== Homo sapiens Cytochrome P450 2C9 (CYP2C9) ==

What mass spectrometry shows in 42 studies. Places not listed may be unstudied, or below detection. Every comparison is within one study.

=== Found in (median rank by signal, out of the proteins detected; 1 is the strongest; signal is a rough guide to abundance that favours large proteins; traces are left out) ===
* primary hepatocytes; no. 120 of 4900 (3 studies, 94 to 150)
* liver; no. 150 of 4700 (21 studies, middle half 86 to 210)
* hepatocytes; no. 170 of 3500 (7 studies, 120 to 1100)
* hepatocyte spheroids; no. 250 of 3200 (3 studies, 210 to 330)
* liver spheroids; no. 400 of 3700 (2 studies, 190 to 610)
* liver microtissues; no. 580 of 1300 (1 study)
* HepaRG cells; no. 830 of 2200 (3 studies, 660 to 1300)
* metastatic pancreatic ductal adenocarcinoma tumor; no. 1600 of 7000 (1 study)
* liver metastasis; no. 1800 of 7000 (1 study)
* jejunal enterocytes; no. 1800 of 6200 (1 study)
* intestine; no. 1100 of 2200 (1 study)
* bile duct; no. 1700 of 4600 (1 study)
* jejunal mucosa; no. 3000 of 6400 (1 study)

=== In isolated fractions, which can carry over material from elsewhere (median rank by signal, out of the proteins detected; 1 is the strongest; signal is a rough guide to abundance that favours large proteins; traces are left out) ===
* liver, microsomes; no. 95 of 3800 (1 study)
* liver, low-speed pellet; no. 120 of 3600 (1 study)
* liver, RIPA-soluble fraction; no. 210 of 2200 (1 study)
* liver, S9 fraction; no. 250 of 850 (1 study)

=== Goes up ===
* human jejunal enteroids derived from adult stem cells; apical-out suspension culture vs Matrigel culture, both in differentiation medium for 6 days: quantified only in Apical-out enteroids (n=4)
* fresh-frozen tumour tissue from patients with liver or bile duct cancers; hepatocellular carcinoma vs intrahepatic cholangiocarcinoma on normal liver: 11x (n=6)

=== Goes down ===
* differentiated human HepaRG hepatocyte-like cells; low-dose deoxynivalenol vs DMSO vehicle: 1.8x (n=4)
* differentiated human HepaRG hepatocyte-like cells; middle-dose deoxynivalenol vs DMSO vehicle: 2.7x (n=4)
* differentiated human HepaRG hepatocyte-like cells; high-dose deoxynivalenol vs DMSO vehicle: 3.7x (n=4)
* liver tissue from patients with hepatocellular carcinoma; hepatocellular carcinoma tumor vs adjacent non-tumor tissue: 7.2x (n=124)
* liver tissue of hepatocellular carcinoma patients; hepatocellular carcinoma tumor vs matched adjacent non-tumor tissue: 8.1x (n=8)
* formalin-fixed paraffin-embedded liver tissue from patients with hepatocellular carcinoma; lymphocyte-rich hepatocellular carcinoma vs adjacent normal tissue: 3x (n=13)
* immune cell-depleted cell pellets (tumor, hepatocyte and stromal cells) from liver tissue of patients with hepatocellular carcinoma; hepatocellular carcinoma tumor vs adjacent non-tumorous liver: 3.5x (n=29)
* RIPA-soluble protein fraction of human liver tissue; severe alcohol-related hepatitis vs healthy liver: 11x (n=11)
* RIPA-soluble protein fraction of human liver tissue; severe alcohol-related hepatitis vs alcohol-related cirrhosis: 6.4x (n=12)
* RIPA-insoluble protein fraction of human liver tissue; severe alcohol-related hepatitis vs healthy liver: 2.9x (n=11)
* RIPA-insoluble protein fraction of human liver tissue; severe alcohol-related hepatitis vs alcohol-related cirrhosis: 3.3x (n=11)

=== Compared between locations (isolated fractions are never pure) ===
* Homo sapiens; liver sinusoidal endothelial cells vs hepatocytes: quantified only in Hepatocytes (n=3)